Protein composition of decellularized pig small intestine extracellular matrix hydrogel [1-350 of 701]

Pig small intestine was decellularized, and its extracellular matrix was made into a hydrogel for culturing gastrointestinal organoids as an alternative to Matrigel. The dissolved hydrogel was digested and analysed by mass spectrometry against a pig protein database. Some cellular and blood-derived material can persist through decellularization.

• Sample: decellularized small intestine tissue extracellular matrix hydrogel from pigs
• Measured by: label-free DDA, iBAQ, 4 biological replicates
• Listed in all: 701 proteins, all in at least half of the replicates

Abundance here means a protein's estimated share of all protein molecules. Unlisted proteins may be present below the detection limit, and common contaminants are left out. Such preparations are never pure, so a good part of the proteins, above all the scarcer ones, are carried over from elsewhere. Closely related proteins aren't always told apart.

LOC110259263 (C-type lectin domain-containing protein): 84000 ppm; A0A480HRF3 (Decorin): 69000 ppm; P62802 (Histone H4): 57000 ppm; COL6A1 (Uncharacterized protein): 41000 ppm; COL6A3 (Collagen type VI alpha 3 chain): 38000 ppm; COL6A2 (Collagen alpha-2(VI) chain isoform 2C2): 38000 ppm; DPT (Dermatopontin): 30000 ppm; COL1A1 (Collagen type I alpha 1 chain): 29000 ppm; LUM (Lumican): 28000 ppm; LOC100621538 (Histone H2A): 28000 ppm; ASPN (Asporin): 26000 ppm; TPM2 (Uncharacterized protein): 25000 ppm; ACTA2 (Uncharacterized protein): 25000 ppm; LOC100625180 (C-type lectin domain-containing protein): 23000 ppm; DES (Desmin): 18000 ppm; EPX (Eosinophil peroxidase): 17000 ppm; H3-3A (Histone H3.3): 17000 ppm; YWHAZ (14_3_3 domain-containing protein): 16000 ppm; HIST1H1D (Histone H2B): 14000 ppm; COL6A5 (Collagen type VI alpha 5 chain): 14000 ppm; PTMA (Prothymosin alpha): 12000 ppm; BGN (Biglycan): 12000 ppm; TPM3 (Tropomyosin 3): 11000 ppm; TPM4 (Tropomyosin alpha-4 chain): 8800 ppm; PRELP (Prolargin): 8700 ppm; LYZ (Lysozyme C-1): 8300 ppm.
YWHAE (14_3_3 domain-containing protein): 8000 ppm; ACTB (Actin, cytoplasmic 1): 7600 ppm; TPM1 (Tropomyosin alpha-1 chain): 7600 ppm; YWHAB (14_3_3 domain-containing protein): 6400 ppm; POSTN (Periostin): 6200 ppm; LOC102163838 (RNAse_Pc domain-containing protein): 5900 ppm; A0A4X1UX25 (Collagen alpha-4(VI) chain-like): 5700 ppm; A0A5G2QEJ2 (Collagen IV NC1 domain-containing protein): 5200 ppm; HBB (Hemoglobin subunit beta): 5100 ppm; VIM (Vimentin): 4800 ppm; COL14A1 (Collagen alpha-1(XIV) chain): 4600 ppm; COL1A2 (Fibrillar collagen NC1 domain-containing protein): 4600 ppm; TINAGL1 (Tubulointerstitial nephritis antigen-like isoform 1): 4300 ppm; SET (Uncharacterized protein): 4200 ppm; STPG4 (Calmodulin-2 isoform 1): 4000 ppm; P01846 (Ig lambda chain C region): 3900 ppm; FGB (Fibrinogen beta chain): 3900 ppm; MYL6 (Myosin light polypeptide 6): 3600 ppm; UBA52 (Ubiquitin-ribosomal protein eL40 fusion protein): 3500 ppm; COL5A2 (Collagen alpha-2(V) chain): 3300 ppm; HSPG2 (Basement membrane-specific heparan sulfate proteoglycan core protein isoform b): 3000 ppm; LMNA (Lamin isoform A): 3000 ppm; MYL9 (Myosin regulatory light polypeptide 9): 2800 ppm; TGFBI (Transforming growth factor-beta-induced protein ig-h3): 2700 ppm; LOC100517891 (Pentaxin): 2500 ppm; LGALS2 (Galectin-2): 2500 ppm.
HBA (Hemoglobin subunit alpha): 2500 ppm; CKB (Creatine kinase B-type): 2400 ppm; ANP32A (Acidic leucine-rich nuclear phosphoprotein 32 family member A): 2300 ppm; TINAG (Tubulointerstitial nephritis antigen): 2200 ppm; FGG (Fibrinogen gamma chain): 2200 ppm; RPL22 (Large ribosomal subunit protein eL22): 2200 ppm; HSP90AA1 (Heat shock protein HSP 90-alpha): 2200 ppm; GAPDH (Glyceraldehyde-3-phosphate dehydrogenase): 2200 ppm; HMGB1 (High mobility group protein B1): 2100 ppm; MFAP5 (Microfibril associated protein 5): 2100 ppm; YWHAQ (Tyrosine 3-monooxygenase/tryptophan 5-monooxygenase activation protein theta): 2000 ppm; A0A480KAB9 (Collagen alpha-3(VI) chain isoform 4): 1900 ppm; TGM2 (Transglutaminase 2): 1800 ppm; Q4TTS4 (Histone H1.4): 1800 ppm; TUBB4B (Tubulin beta 4B class IVb): 1800 ppm; RPL23A (Ribosomal_L23eN domain-containing protein): 1800 ppm; PLD3 (Phospholipase D family member 3): 1700 ppm; ALB (Albumin): 1700 ppm; A0A481BFD1 (Tubulin alpha chain): 1600 ppm; RPL7A (60S ribosomal protein L7a): 1600 ppm; HSPB1 (Heat shock protein beta-1): 1600 ppm; TAGLN (Transgelin): 1600 ppm; RPL5 (Ribosomal_L18_c domain-containing protein): 1500 ppm; HNRNPK (Heterogeneous nuclear ribonucleoprotein K isoform c): 1500 ppm; CNN1 (Calponin-1): 1400 ppm; ANP32B (Acidic nuclear phosphoprotein 32 family member B): 1400 ppm.
RPL12 (Ribosomal protein L12): 1400 ppm; RPL18 (Large ribosomal subunit protein eL18): 1400 ppm; EEF1A1 (Elongation factor 1-alpha): 1400 ppm; IGHG (IgG heavy chain): 1400 ppm; RPS25 (40S ribosomal protein S25): 1400 ppm; NCL (Nucleolin): 1400 ppm; LOC100510904 (H15 domain-containing protein): 1400 ppm; RPS20 (Small ribosomal subunit protein uS10): 1400 ppm; RPL11 (Large ribosomal subunit protein uL5): 1400 ppm; SRSF2 (Serine/arginine-rich splicing factor 2): 1400 ppm; COL5A1 (Fibrillar collagen NC1 domain-containing protein): 1300 ppm; LGALS4 (Galectin-4): 1300 ppm; RPL35 (Large ribosomal subunit protein uL29): 1300 ppm; H2AFV (Histone H2A): 1200 ppm; RPL7 (Uncharacterized protein): 1200 ppm; MYH11 (Myosin-11 isoform SM1B): 1200 ppm; RPS14 (40S ribosomal protein S14): 1200 ppm; RPLP2 (60S acidic ribosomal protein P2): 1100 ppm; FGA (Fib_alpha domain-containing protein): 1100 ppm; ASC (Apoptosis-associated speck-like protein containing a CARD): 1100 ppm; RPLP0 (Large ribosomal subunit protein uL10): 1100 ppm; COL6A6 (Collagen type VI alpha 6 chain): 1100 ppm; RPL13A (Large ribosomal subunit protein uL13): 1100 ppm; YWHAG (Tyrosine 3-monooxygenase/tryptophan 5-monooxygenase activation protein gamma): 1100 ppm; RPL31 (Large ribosomal subunit protein eL31): 1100 ppm; RPL13 (60S ribosomal protein L13): 1100 ppm.
MFAP2 (Microfibril associated protein 2): 1000 ppm; RPS5 (Ribosomal protein S5): 1000 ppm; FN1 (Fibronectin 1): 990 ppm; RPS27L (40S ribosomal protein S27): 980 ppm; RPL27 (Large ribosomal subunit protein eL27): 970 ppm; RPL6 (Large ribosomal subunit protein eL6): 960 ppm; RPS3 (Small ribosomal subunit protein uS3): 960 ppm; RPS18 (Small ribosomal subunit protein uS13): 940 ppm; RPL24 (Ribosomal protein L24): 940 ppm; A0A286ZY90 (Olfactomedin-like protein 1): 930 ppm; RPSA (Small ribosomal subunit protein uS2): 920 ppm; CAVIN1 (Caveolae-associated protein 1): 900 ppm; RPL10A (Large ribosomal subunit protein uL1): 880 ppm; FLNA (Filamin-A isoform 1): 850 ppm; COL15A1 (Uncharacterized protein): 830 ppm; GSTA2 (Glutathione S-transferase A2): 820 ppm; NID1 (Nidogen 1): 810 ppm; LAMC1 (Uncharacterized protein): 810 ppm; TMSB4 (Thymosin beta-4): 810 ppm; OLFML3 (Olfactomedin-like domain-containing protein): 800 ppm; GC (GC vitamin D binding protein): 760 ppm; A0A4X1W4H6 (Ig-like domain-containing protein): 760 ppm; LTBP4 (Latent-transforming growth factor beta-binding protein 4 isoform c): 750 ppm; NPM1 (Nucleophosmin 1): 750 ppm; CFL1 (Cofilin-1): 740 ppm; RPL27A (60S ribosomal protein L27a): 730 ppm.
RPS15A (Ribosomal protein S15a): 730 ppm; PPIB (Peptidyl-prolyl cis-trans isomerase): 720 ppm; RPS13 (Small ribosomal subunit protein uS15): 710 ppm; HSP90AB1 (Heat shock protein 90 alpha family class B member 1): 710 ppm; COL12A1 (Uncharacterized protein): 710 ppm; PCNA (Proliferating cell nuclear antigen): 710 ppm; RPL14 (Large ribosomal subunit protein eL14): 710 ppm; EIF6 (Eukaryotic translation initiation factor 6): 700 ppm; COL18A1 (Collagen alpha-1(XVIII) chain isoform 2 preproprotein): 690 ppm; APOC3 (Apolipoprotein C-III): 690 ppm; FMOD (Fibromodulin): 690 ppm; RPS16 (Small ribosomal subunit protein uS9): 690 ppm; CALD1 (Caldesmon isoform X1): 670 ppm; PRDX1 (Peroxiredoxin 1): 670 ppm; CALR (Calreticulin): 650 ppm; MYL12A (Myosin light chain 12A): 640 ppm; COL4A2 (Collagen type IV alpha 2 chain): 640 ppm; RPS2 (Ribosomal protein S2): 630 ppm; RPS12 (Small ribosomal subunit protein eS12): 630 ppm; RPL26 (Ribosomal protein L26): 630 ppm; CSRP1 (Uncharacterized protein): 630 ppm; RPS9 (Small ribosomal subunit protein uS4): 630 ppm; SERPINF1 (SERPIN domain-containing protein): 600 ppm; RPS11 (Ribosomal protein S11): 590 ppm; COL7A1 (Uncharacterized protein): 580 ppm; EMILIN1 (Elastin microfibril interfacer 1): 570 ppm.
LGALS3 (Galectin): 570 ppm; SEPTIN7 (Septin 7): 560 ppm; RPS8 (40S ribosomal protein S8): 560 ppm; CRYAB (Alpha-crystallin B chain): 560 ppm; RPL23 (Large ribosomal subunit protein uL14): 560 ppm; SERPIND1 (SERPIN domain-containing protein): 550 ppm; ANXA2 (Annexin A2): 550 ppm; ERH (Enhancer of rudimentary homolog): 540 ppm; SUB1 (PC4 domain-containing protein): 540 ppm; RPS26 (Small ribosomal subunit protein eS26): 530 ppm; HIST2H2BF (Histone H2B): 530 ppm; RPS6 (40S ribosomal protein S6): 530 ppm; PPIA (Peptidyl-prolyl cis-trans isomerase A): 530 ppm; ANP32E (Uncharacterized protein): 520 ppm; H2AFY (Core histone macro-H2A): 520 ppm; GPX3 (Glutathione peroxidase): 510 ppm; PTGES3 (Prostaglandin E synthase 3): 510 ppm; RPL9 (60S ribosomal protein L9): 500 ppm; RPS17 (Small ribosomal subunit protein eS17): 500 ppm; RPL17-C18orf32 (60S ribosomal protein L17 isoform a): 500 ppm; LGALS1 (Galectin-1): 490 ppm; RPS3A (40S ribosomal protein S3a): 490 ppm; RCN1 (Reticulocalbin-1): 490 ppm; SLC25A6 (ADP/ATP translocase 3): 490 ppm; DPYSL2 (Dihydropyrimidinase like 2): 480 ppm; RPL19 (Ribosomal protein L19): 470 ppm.
SRSF1 (Serine/arginine-rich splicing factor 1): 470 ppm; RACK1 (Small ribosomal subunit protein RACK1): 470 ppm; TXN (Thioredoxin): 460 ppm; RPS19 (Small ribosomal subunit protein eS19): 460 ppm; YWHAH (Tyrosine 3-monooxygenase/tryptophan 5-monooxygenase activation protein eta): 460 ppm; F2Z567 (60S ribosomal protein L8): 450 ppm; fhl1C (Four and a half LIM domains 1 protein, isoform C): 440 ppm; HSPA8 (Uncharacterized protein): 440 ppm; NACA (NAC-A/B domain-containing protein): 430 ppm; RPL30 (Ribosomal_L7Ae domain-containing protein): 430 ppm; RPS4X (40S ribosomal protein S4): 420 ppm; LOC100516295 (H15 domain-containing protein): 420 ppm; ATP5MG (ATP synthase subunit): 420 ppm; HNRNPA2B1 (Heterogeneous nuclear ribonucleoprotein A2/B1): 420 ppm; FBN1 (Fibrillin-1): 420 ppm; MAPRE1 (Microtubule-associated protein RP/EB family member 1): 410 ppm; RPL35A (Uncharacterized protein): 410 ppm; BPI (Bactericidal permeability-increasing protein): 410 ppm; CLU (Clusterin): 400 ppm; RPS15 (Small ribosomal subunit protein uS19): 400 ppm; RPL4 (60S ribosomal protein L4): 390 ppm; HSPB6 (Uncharacterized protein): 390 ppm; PCBP1 (Uncharacterized protein): 380 ppm; RPL18A (Ribosomal_L18A domain-containing protein): 380 ppm; MVP (Major vault protein): 370 ppm; CD63 (Tetraspanin): 370 ppm.
ALDOA (Fructose-bisphosphate aldolase): 370 ppm; LAMB3 (Laminin subunit beta 3): 360 ppm; FGL2 (Fibrinogen-like protein 2): 360 ppm; RPL15 (Large ribosomal subunit protein eL15): 360 ppm; A0A4X1SG20 (SERPIN domain-containing protein): 350 ppm; AOC1 (Diamine oxidase [copper-containing]): 350 ppm; ARPC4 (Actin-related protein 2/3 complex subunit 4): 350 ppm; Sfn (14-3-3 sigma protein): 340 ppm; OLFM4 (Olfactomedin 4): 330 ppm; TUBB (Tubulin beta chain): 330 ppm; FBLN5 (Uncharacterized protein): 330 ppm; ACTN1 (Actinin alpha 1): 330 ppm; PPP1R1B (Protein phosphatase 1 regulatory subunit 1B): 320 ppm; RPL36 (60S ribosomal protein L36): 320 ppm; SNRPD2 (Small nuclear ribonucleoprotein Sm D2): 320 ppm; SRSF7 (Serine and arginine rich splicing factor 7): 310 ppm; ARF4 (Uncharacterized protein): 310 ppm; HNRNPF (Uncharacterized protein): 310 ppm; TUBA1A (Tubulin alpha-1A chain): 300 ppm; HNRNPU (Heterogeneous nuclear ribonucleoprotein U): 300 ppm; NUCKS1 (Nuclear casein kinase and cyclin dependent kinase substrate 1): 300 ppm; ATP5MF (ATP synthase F(0) complex subunit f, mitochondrial): 300 ppm; S100A13 (Protein S100-A13): 300 ppm; MTPN (Uncharacterized protein): 290 ppm; CAV1 (Caveolin-1): 290 ppm; SNRPF (Sm domain-containing protein): 290 ppm.
SNRPD1 (Small nuclear ribonucleoprotein Sm D1): 290 ppm; UCHL3 (Ubiquitin carboxyl-terminal hydrolase): 290 ppm; PDLIM7 (Uncharacterized protein): 280 ppm; RPL10 (Large ribosomal subunit protein uL16): 270 ppm; CLIC1 (Chloride intracellular channel protein): 270 ppm; LAMB1 (Laminin subunit beta-1): 270 ppm; RPL34 (Large ribosomal subunit protein eL34): 270 ppm; GPX1 (Glutathione peroxidase 1): 270 ppm; CAPZA1 (F-actin-capping protein subunit alpha-1): 270 ppm; PYCR3 (Pyrroline-5-carboxylate reductase): 260 ppm; RPL32 (Large ribosomal subunit protein eL32): 260 ppm; SNRPD3 (Small nuclear ribonucleoprotein Sm D3): 260 ppm; RAC1 (Uncharacterized protein): 260 ppm; PFN2 (Profilin): 250 ppm; REG4 (C-type lectin domain-containing protein): 250 ppm; RPS21 (Small ribosomal subunit protein eS21): 240 ppm; RNASE4 (Ribonuclease 4): 240 ppm; PLAC9 (Uncharacterized protein): 240 ppm; IGHA (IgA heavy chian constant region): 240 ppm; RPS28 (Small ribosomal subunit protein eS28): 240 ppm; RPL3 (Large ribosomal subunit protein uL3): 240 ppm; IFI30 (Gamma-interferon-inducible-lysosomal thiol reductase): 240 ppm; SYNM (Synemin): 240 ppm; SERPINH1 (SERPIN domain-containing protein): 230 ppm; CRP (C-reactive protein): 230 ppm; SEPTIN2 (Septin-type G domain-containing protein): 230 ppm.
BUB3 (WD_REPEATS_REGION domain-containing protein): 230 ppm; PRDX2 (Peroxiredoxin-2): 230 ppm; COX6C (Cytochrome c oxidase subunit 6C): 230 ppm; MYLK (Myosin light chain kinase, smooth muscle): 230 ppm; COL3A1 (Uncharacterized protein): 230 ppm; HNRNPH3 (Heterogeneous nuclear ribonucleoprotein H3): 220 ppm; COL4A6 (Collagen type IV alpha 6 chain): 220 ppm; RAN (GTP-binding nuclear protein Ran): 220 ppm; SRSF3 (Serine and arginine rich splicing factor 3): 220 ppm; LOC100525876 (von Willebrand factor A domain-containing protein 1): 210 ppm; VCL (Vinculin): 210 ppm; Q29126 (Protein WAP-3): 210 ppm; RPL28 (Ribosomal protein L28): 210 ppm; SBSPON (Somatomedin B and thrombospondin type 1 domain containing): 210 ppm; MCT7 (Tryptase): 200 ppm; PABPC1 (Polyadenylate-binding protein): 200 ppm; SEPTIN11 (Septin 11): 200 ppm; HIST1H1C (Histone H1.1): 200 ppm; LASP1 (LIM and SH3 domain protein 1): 190 ppm; TNC (Tenascin): 190 ppm; PFDN1 (Prefoldin subunit 1): 190 ppm; LSM3 (U6 snRNA-associated Sm-like protein LSm3): 180 ppm; ARPC5 (Actin-related protein 2/3 complex subunit 5): 180 ppm; RPS7 (40S ribosomal protein S7): 180 ppm; OGN (Uncharacterized protein): 180 ppm; EFHD2 (Uncharacterized protein): 180 ppm.
C3 (Complement C3): 180 ppm; LCP1 (Uncharacterized protein): 170 ppm; S100A11 (Protein S100-A11): 170 ppm; LAMC2 (Uncharacterized protein): 170 ppm; BANF1 (Barrier to autointegration factor 1): 170 ppm; ANXA1 (Annexin A1): 170 ppm; RPL21 (Large ribosomal subunit protein eL21): 170 ppm; HNRNPC (RRM domain-containing protein): 160 ppm; RPS10 (S10_plectin domain-containing protein): 160 ppm; EIF5A (Eukaryotic translation initiation factor 5A): 160 ppm; MFAP4 (Fibrinogen C-terminal domain-containing protein): 160 ppm; A0A480XUB0 (Laminin subunit alpha-5): 160 ppm; THY1 (IGv domain-containing protein): 160 ppm; ZBTB8OS (Archease domain-containing protein): 160 ppm; RPS23 (Small ribosomal subunit protein uS12): 150 ppm; MDH2 (Malate dehydrogenase, mitochondrial): 150 ppm; MUC2 (Uncharacterized protein): 150 ppm; SERPINC1 (Antithrombin III): 150 ppm; TPD52 (Uncharacterized protein): 150 ppm; HDGF (Hepatoma-derived growth factor): 150 ppm; LOC100622780 (Lamina-associated polypeptide 2, isoforms beta/gamma): 150 ppm; LAMA3 (Laminin subunit alpha 3): 150 ppm; TKT (Transketolase): 150 ppm; ANXA4 (Annexin A4): 140 ppm; ARHGDIA (Rho GDP dissociation inhibitor alpha): 140 ppm; DNAJB4 (DnaJ heat shock protein family (Hsp40) member B4): 140 ppm.
NID2 (Uncharacterized protein): 140 ppm; EIF4A1 (Eukaryotic translation initiation factor 4A1): 140 ppm; HSPA1B/HSPA1A (Heat shock 70 kDa protein 1B): 140 ppm; DPYSL3 (Dihydropyrimidinase like 3): 140 ppm; CHMP4B (Charged multivesicular body protein 4B): 140 ppm; ASRGL1 (Asparaginase and isoaspartyl peptidase 1): 130 ppm; NUDT21 (Cleavage and polyadenylation specificity factor subunit 5): 130 ppm; F1RZM4 (Laminin subunit alpha-4 isoform 2): 130 ppm; SPINK13 (Kazal-like domain-containing protein): 130 ppm; GSN (Gelsolin): 120 ppm; VTN (Vitronectin): 120 ppm; CFP (Complement factor properdin): 120 ppm; OSTF1 (Osteoclast-stimulating factor 1): 120 ppm; ITIH2 (Inter-alpha-trypsin inhibitor heavy chain H2): 120 ppm; PKM (Pyruvate kinase): 120 ppm; TFG (Protein TFG isoform X1): 120 ppm; ATP5PO (ATP synthase peripheral stalk subunit OSCP, mitochondrial): 120 ppm; LAMB2 (Laminin subunit beta 2): 120 ppm; SARNP (SAP domain containing ribonucleoprotein): 120 ppm; ARF3 (Peptidylprolyl isomerase): 120 ppm; SNRPA (U1 small nuclear ribonucleoprotein A): 120 ppm; HNRNPH1 (Uncharacterized protein): 110 ppm; HRG (Histidine rich glycoprotein): 110 ppm; GRB2 (Growth factor receptor bound protein 2): 110 ppm; EIF1AX (S1-like domain-containing protein): 110 ppm; C1QC (Complement C1q C chain): 110 ppm.
ITGB1 (Integrin beta-1): 110 ppm; TLN1 (Talin-1): 110 ppm; CASP1 (Caspase-1): 110 ppm; SRPX (Uncharacterized protein): 100 ppm; SNRPE (Small nuclear ribonucleoprotein E): 100 ppm; RSU1 (Ras suppressor protein 1): 100 ppm; EHD2 (EH domain containing 2): 100 ppm; ILF2 (Interleukin enhancer-binding factor 2): 100 ppm; HIST1H2AA (Histone H2A): 98 ppm; IGHM (IgM heavy chain constant region): 97 ppm; CNPY2 (Saposin B-type domain-containing protein): 95 ppm; A0A075B7I6 (Ig-like domain-containing protein): 95 ppm.

Matrix proteins rank high, although the top entry is a non-matrix C-type lectin-domain protein. Decorin, the collagen VI chains (including alpha-5), collagen I, dermatopontin, lumican, asporin and biglycan are among the most abundant entries. Histones, eosinophil peroxidase, lysozyme and C-type lectin-domain proteins show that nuclear, immune-cell and epithelial antimicrobial material from the gut wall was retained, and hemoglobin and fibrinogen come from residual blood. The study's replicates include tissue batches from different sites of the same pig, not only separate animals.